Pyruvate dehydrogenase protein X component, mitochondrial (Pdhx) in Mus musculus (entries 1 to 219 of 438)

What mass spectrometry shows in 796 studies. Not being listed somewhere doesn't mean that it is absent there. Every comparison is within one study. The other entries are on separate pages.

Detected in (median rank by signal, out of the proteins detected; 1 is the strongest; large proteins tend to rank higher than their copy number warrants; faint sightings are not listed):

* left ventricle; no. 230 of 4600 (7 studies, 140 to 600)
* sperm; no. 240 of 4200 (3 studies, 180 to 380)
* brown adipose tissue; no. 270 of 3800 (12 studies, middle half 230 to 320)
* heart infarct border zone; no. 240 of 2900 (1 study)
* right ventricle; no. 310 of 4800 (4 studies, 220 to 610)
* heart; no. 260 of 3300 (39 studies, middle half 220 to 320)
* left atrium; no. 340 of 5300 (2 studies, 320 to 370)
* adipose tissue; no. 390 of 6500 (1 study)
* round spermatids; no. 390 of 6100 (2 studies, 380 to 410)
* midbrain; no. 370 of 5100 (1 study)
* right atrium; no. 390 of 5500 (2 studies, 380 to 400)
* skeletal muscle; no. 310 of 3200 (17 studies, middle half 280 to 470)
* heart left ventricle; no. 280 of 2500 (8 studies, middle half 210 to 410)
* soleus muscle; no. 330 of 3500 (8 studies, middle half 270 to 380)
* muscle-tendon junction; no. 330 of 3400 (1 study)
* diaphragm; no. 460 of 6100 (1 study)
* pancreatic beta cells; no. 300 of 2700 (2 studies, 100 to 510)
* extensor digitorum longus muscle; no. 340 of 3400 (2 studies, 310 to 370)
* skeletal muscle fibers; no. 240 of 1500 (3 studies, 180 to 280)
* muscle; no. 360 of 3500 (3 studies, 340 to 370)
* type II pneumocytes; no. 250 of 1600 (1 study)
* gastric epithelial cells; no. 430 of 4400 (1 study)
* kidney tubules; no. 510 of 6100 (2 studies, 490 to 540)
* gastrocnemius muscle; no. 400 of 3400 (5 studies, 330 to 500)
* Purkinje cells; no. 350 of 2600 (1 study)
* quadriceps muscle; no. 420 of 3100 (3 studies, 320 to 720)
* rectus femoris muscle; no. 390 of 2700 (1 study)
* olfactory bulb; no. 480 of 3600 (3 studies, 450 to 490)
* frontal cortex; no. 520 of 4200 (3 studies, 360 to 610)
* tendon; no. 450 of 3000 (2 studies, 350 to 540)
* prefrontal cortex; no. 630 of 5600 (4 studies, 450 to 960)
* gonadal adipose tissue; no. 680 of 6400 (1 study)
* triceps brachii muscle; no. 380 of 2000 (1 study)
* ventral tegmental area; no. 500 of 3200 (1 study)
* dentate gyrus; no. 540 of 3800 (2 studies, 420 to 660)
* primary hepatocytes; no. 630 of 4900 (2 studies, 460 to 810)
* subcutaneous adipose tissue; no. 710 of 6200 (2 studies, 540 to 880)
* cultured hippocampal neurons; no. 610 of 4400 (1 study)
* hippocampus; no. 590 of 4100 (48 studies, middle half 450 to 760)
* cardiomyocytes; no. 370 of 1600 (4 studies, 310 to 540)
* spinal cord; no. 540 of 3300 (6 studies, 260 to 880)
* striatum; no. 700 of 4900 (10 studies, middle half 540 to 750)
* corpus callosum; no. 720 of 5100 (2 studies, 660 to 780)
* thalamus; no. 720 of 5200 (2 studies, 660 to 780)
* hepatocytes; no. 630 of 3900 (5 studies, 400 to 1600)
* visceral adipose tissue; no. 800 of 6300 (2 studies, 450 to 1200)
* subcutaneous white adipose tissue; no. 800 of 6100 (3 studies, 740 to 1300)
* cerebral cortex; no. 700 of 4500 (15 studies, middle half 580 to 960)
* primary neurons; no. 1000 of 9200 (1 study)
* brain; no. 700 of 4400 (45 studies, middle half 580 to 1100)
* cerebellum; no. 640 of 3600 (11 studies, middle half 560 to 800)
* hippocampal CA pyramidal cell layer; no. 660 of 3800 (1 study)
* Neuro-2a cells; no. 900 of 6900 (3 studies, 800 to 1100)
* mixed forebrain culture; no. 640 of 3300 (1 study)
* forebrain; no. 780 of 4700 (2 studies, 470 to 1100)
* colon epithelium (Mus musculus with Citrobacter rodentium); no. 910 of 6300 (1 study)
* hippocampal neurons; no. 990 of 7300 (2 studies, 910 to 1100)
* gonadal white adipocytes; no. 1000 of 7600 (1 study)
* orthotopic ovarian tumor; no. 360 of 930 (1 study)
* tibialis anterior muscle; no. 530 of 1900 (4 studies, 370 to 1100)
* aorta; no. 800 of 4200 (2 studies, 450 to 1200)
* late 2-cell embryo; no. 920 of 5200 (2 studies, 760 to 1100)
* hypothalamus; no. 800 of 3900 (9 studies, middle half 750 to 940)
* nucleus accumbens; no. 560 of 1900 (3 studies, 480 to 690)
* glomerulus; no. 950 of 5100 (4 studies, 740 to 1800)
* testis; no. 960 of 5200 (9 studies, middle half 660 to 1400)
* kidney; no. 930 of 4800 (28 studies, middle half 850 to 1100)
* forebrain excitatory neurons; no. 910 of 4700 (1 study)
* epididymal white adipose tissue; no. 930 of 4800 (5 studies, 890 to 1900)
* mini-oocytes; no. 1000 of 6000 (1 study)
* late 1-cell embryo; no. 980 of 5200 (2 studies, 810 to 1200)
* brain endothelial cells; no. 900 of 4300 (5 studies, 720 to 1800)
* dorsal root ganglion; no. 1200 of 7900 (3 studies, 830 to 1300)
* 4-cell embryo; no. 860 of 3600 (2 studies, 720 to 1000)
* neural retina; no. 1100 of 6200 (2 studies, 910 to 1400)
* fetal liver HSPCs; no. 900 of 3800 (1 study)
* cortex; no. 740 of 2500 (5 studies, 130 to 970)
* flexor digitorum brevis muscle; no. 600 of 1700 (1 study)
* thoracic aorta; no. 1000 of 4400 (2 studies, 370 to 1700)
* ear dermis; no. 700 of 2000 (1 study)
* cardiac outflow tract; no. 1200 of 6200 (1 study)
* hepatoma cells; no. 1500 of 8600 (1 study)
* morula; no. 790 of 2400 (4 studies, 740 to 980)
* full-grown oocytes; no. 910 of 3200 (2 studies, 800 to 1000)
* motor cortex; no. 740 of 2100 (1 study)
* submandibular gland; no. 1000 of 3900 (1 study)
* MII oocytes; no. 1200 of 5200 (3 studies, 820 to 1300)
* retina; no. 1000 of 3800 (14 studies, middle half 900 to 1200)
* dentate gyrus granule cell layer; no. 1000 of 3700 (1 study)
* intestinal epithelial cells; no. 1400 of 7300 (1 study)
* Hoxb8 progenitor cells; no. 1200 of 4800 (1 study)
* blastocyst; no. 1100 of 4200 (5 studies, 580 to 1800)
* liver-recruited macrophages; no. 1100 of 4600 (1 study)
* intestinal smooth muscle; no. 520 of 960 (1 study)
* brainstem; no. 990 of 3300 (1 study)
* BV-2 cells; no. 1400 of 6100 (4 studies, 850 to 2200)
* spermatogonia; no. 1400 of 5900 (2 studies, 1200 to 1500)
* MIN6 cells; no. 1300 of 5600 (2 studies, 790 to 1900)
* oocytes; no. 1100 of 3600 (5 studies, 250 to 1300)
* caudate putamen; no. 690 of 1500 (1 study)
* liver; no. 1300 of 4800 (87 studies, middle half 970 to 1600)
* small intestine; no. 1400 of 6000 (2 studies, 380 to 2400)
* ventral mesencephalon; no. 710 of 1500 (1 study)
* renal proximal tubule cells; no. 840 of 2000 (1 study)
* medial forebrain bundle; no. 720 of 1500 (1 study)
* medial prefrontal cortex; no. 920 of 2400 (1 study)
* spermatocytes; no. 1600 of 7000 (1 study)
* colon epithelial cells; no. 1500 of 5800 (4 studies, 800 to 1700)
* pancreas; no. 1700 of 7400 (2 studies, 1500 to 1800)
* peritoneal macrophages; no. 1600 of 6800 (1 study)
* fibroblasts; no. 1500 of 6400 (2 studies, 1500 to 1600)
* leukemia stem cells; no. 1500 of 6100 (2 studies, 480 to 2500)
* immortalized macrophages; no. 1400 of 4900 (1 study)
* Hoxb8-derived neutrophils; no. 1200 of 3900 (1 study)
* Hoxb8-derived macrophages; no. 1400 of 5100 (2 studies, 1200 to 1600)
* kidney medullary cells; no. 1300 of 4200 (1 study)
* alveolar type 2 cells; no. 1200 of 3700 (1 study)
* IMG microglial cells; no. 1700 of 7700 (2 studies, 1700 to 1800)
* 8-cell embryo; no. 960 of 2400 (3 studies, 690 to 980)
* back skin dermis; no. 860 of 1900 (1 study)
* neuroblastoma tumor; no. 1800 of 8200 (2 studies, 1700 to 1800)
* cortical neurons; no. 1400 of 5200 (8 studies, middle half 1100 to 1600)
* microglia; no. 1500 of 6000 (9 studies, middle half 1500 to 2200)
* osteoclasts; no. 1200 of 3400 (1 study)
* large intestine; no. 1700 of 7300 (1 study)
* RAW264.7 cells; no. 1400 of 4900 (5 studies, 860 to 2200)
* sciatic nerve; no. 1600 of 6400 (5 studies, 1300 to 2100)
* gonadal white adipose tissue; no. 660 of 1000 (1 study)
* cancer-associated fibroblasts; no. 1500 of 5500 (1 study)
* intestine; no. 1600 of 6000 (4 studies, 1200 to 1800)
* aortic root; no. 1000 of 2400 (1 study)
* pancreatic cancer cells; no. 1800 of 7100 (1 study)
* circle of Willis; no. 1300 of 4000 (1 study)
* astrocytes; no. 1800 of 6800 (2 studies, 500 to 3000)
* ML-1 cells; no. 1800 of 7000 (1 study)
* intestinal organoids; no. 1400 of 4600 (3 studies, 1400 to 1800)
* pelvis; no. 1700 of 6100 (1 study)
* thymus; no. 1900 of 7800 (3 studies, 1400 to 2400)
* cortical projection neurons; no. 830 of 1400 (1 study)
* Y1 cells; no. 1300 of 3400 (1 study)
* reprogrammed hepatocytes; no. 1400 of 3800 (1 study)
* spinal cord stem cell cultures; no. 1600 of 4900 (1 study)
* cortico-hippocampal neurons; no. 1400 of 3800 (1 study)
* 1-cell embryo; no. 1100 of 2500 (1 study)
* oocytes and preimplantation embryos; no. 1200 of 2600 (1 study)
* suprachiasmatic nucleus; no. 880 of 1500 (1 study)
* spinal cord neural stem cells; no. 1700 of 5400 (1 study)
* sublingual gland; no. 1400 of 3900 (1 study)
* mIMCD-3 cells; no. 1600 of 5100 (2 studies, 1000 to 2200)
* MEF cells; no. 1600 of 5100 (1 study)
* stomach; no. 2000 of 7700 (3 studies, 1200 to 2300)
* N9 microglia; no. 1800 of 6300 (1 study)
* Th17 cells; no. 1800 of 6000 (1 study)
* cardiac endothelial cells; no. 1100 of 2100 (1 study)
* immortalized bone marrow-derived macrophages; no. 1600 of 4400 (5 studies, 1300 to 3200)
* colon; no. 1800 of 6100 (6 studies, 800 to 2800)
* embryo; no. 1700 of 5400 (2 studies, 810 to 2700)
* primary myoblasts; no. 1700 of 5000 (2 studies, 1400 to 2000)
* hematopoietic stem cells; no. 1700 of 5100 (2 studies, 1000 to 2400)
* ovary; no. 2000 of 6900 (2 studies, 1800 to 2200)
* macrophages; no. 1800 of 5500 (2 studies, 1500 to 2000)
* bone marrow; no. 1600 of 4400 (4 studies, 1100 to 2600)
* 2-cell embryo; no. 1100 of 2200 (1 study)
* J774A.1 cells; no. 1900 of 5900 (1 study)
* kidney cortex; no. 990 of 1700 (1 study)
* inhibitory forebrain neurons; no. 1500 of 3800 (1 study)
* pluripotent stem cells; no. 2000 of 7000 (1 study)
* GT1-7 cells; no. 1500 of 3700 (1 study)
* forearm bone; no. 2000 of 6400 (1 study)
* KP-1 cells; no. 1500 of 3600 (1 study)
* colon absorptive progenitor cells; no. 1000 of 1600 (1 study)
* metaphase II oocytes; no. 1000 of 1600 (1 study)
* hippocampal graft (Homo sapiens with Mus musculus); no. 2200 of 7600 (1 study)
* lung; no. 1900 of 5700 (18 studies, middle half 1400 to 2100)
* tenocytes; no. 2000 of 6200 (1 study)
* calvarial osteoblasts; no. 1800 of 4800 (1 study)
* mesangial cells; no. 1500 of 3500 (1 study)
* glomeruli; no. 2500 of 9700 (1 study)
* jejunum; no. 1900 of 5400 (3 studies, 1800 to 2200)
* femur; no. 2000 of 6200 (1 study)
* mast cells; no. 2100 of 6600 (1 study)
* C2C12 myotubes; no. 1600 of 3700 (4 studies, 590 to 1900)
* B16 cells; no. 2000 of 5600 (1 study)
* pancreatic islets; no. 2000 of 5900 (5 studies, 1500 to 2300)
* glomerular endothelial cells; no. 1700 of 4000 (1 study)
* skin; no. 2000 of 5500 (2 studies, 1500 to 2400)
* NIH-3T3 cells; no. 1900 of 4900 (7 studies, 1100 to 2300)
* kidney glomerulus; no. 2500 of 8800 (1 study)
* NSC-34 cells; no. 2100 of 6300 (1 study)
* hematopoietic progenitor cells; no. 2200 of 6600 (1 study)
* Hepa 1-6 cells; no. 2100 of 6100 (2 studies, 1800 to 2400)
* RIL-175 cells; no. 1200 of 1900 (1 study)
* splenic red pulp macrophages; no. 2200 of 6400 (1 study)
* lung tumor; no. 1900 of 5000 (2 studies, 1800 to 2100)
* lymph node fibroblastic reticular cells; no. 1400 of 2800 (1 study)
* cortical astrocytes; no. 2200 of 6500 (1 study)
* embryonic stem cells; no. 2000 of 5000 (23 studies, middle half 1800 to 2400)
* reticulocytes; no. 1200 of 2000 (1 study)
* kidney (Mus musculus with Mouse kidney parvovirus); no. 1300 of 2100 (1 study)
* cortical thymic epithelial cells; no. 1500 of 2900 (1 study)
* bone marrow-derived dendritic cells; no. 1500 of 2900 (2 studies, 1500 to 1600)
* naive CD4+ T cells; no. 1800 of 4200 (2 studies, 1700 to 2000)
* activated B cells; no. 2500 of 7800 (2 studies, 2400 to 2600)
* pancreatic cancer organoids; no. 2000 of 5100 (1 study)
* C2C12 cells; no. 2200 of 6100 (2 studies, 2000 to 2400)
* spleen; no. 2300 of 6600 (11 studies, middle half 2200 to 2900)
* Pfa1 cells; no. 1800 of 4100 (1 study)
* preosteoclasts; no. 2100 of 5600 (1 study)
* Th2 cells; no. 2500 of 7200 (1 study)
* muscle stem cells; no. 2200 of 5900 (2 studies, 1700 to 2700)
* bone marrow-derived dendritic cells (Mus musculus with Murine coronavirus); no. 1500 of 2600 (1 study)
* LM3 cells; no. 2200 of 5800 (1 study)
* embryonic fibroblasts; no. 2300 of 5900 (20 studies, middle half 1800 to 3000)
* CD8+ T cells; no. 2400 of 6600 (13 studies, middle half 2200 to 2800)
* somites; no. 2600 of 7500 (1 study)
* paw skin; no. 2500 of 6900 (2 studies, 2200 to 2800)
* KPK cells; no. 1800 of 3700 (1 study)
* bEnd.3 cells; no. 2200 of 5300 (2 studies, 2000 to 2400)
* activated splenocytes; no. 2200 of 5000 (1 study)